ABC transporter, ATP-binding protein (SAUSA300_0630) in Staphylococcus aureus

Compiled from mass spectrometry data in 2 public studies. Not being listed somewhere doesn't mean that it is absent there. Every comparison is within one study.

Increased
* cells of Staphylococcus aureus USA300 LAC grown in TSB; 16 h vs 3 h of growth: 1.6× (n=4)
* Staphylococcus aureus USA300 JE2 cultures in BHI broth; cefazolin (16 µg/mL) vs untreated: 2.3× (n=3)

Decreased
* secreted proteins from Staphylococcus aureus USA300 LAC cultures grown in TSB; 16 h vs 3 h of growth: 2.3× (n=4)